Title: Xenopus tropicalis tgm5 – Transglutaminase 5

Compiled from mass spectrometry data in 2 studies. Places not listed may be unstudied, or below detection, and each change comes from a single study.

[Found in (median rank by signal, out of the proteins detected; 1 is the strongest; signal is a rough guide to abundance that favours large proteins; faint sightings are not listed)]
* toe tip with claw | #160 of 2100 (1 study)
* back skin | #600 of 2100 (1 study)
* toe tip | #800 of 2300 (1 study)

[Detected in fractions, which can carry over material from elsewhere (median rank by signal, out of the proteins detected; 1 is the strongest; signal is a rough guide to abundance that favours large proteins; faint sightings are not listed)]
* skin, stratum corneum | #160 of 1200 (1 study)

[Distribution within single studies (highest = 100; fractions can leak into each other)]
* toe tip with claw 100, back skin 21, toe tip 9

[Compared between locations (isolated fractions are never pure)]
* clawed inner toe tips vs back skin — Xenopus tropicalis — 4.7-fold higher (n=3)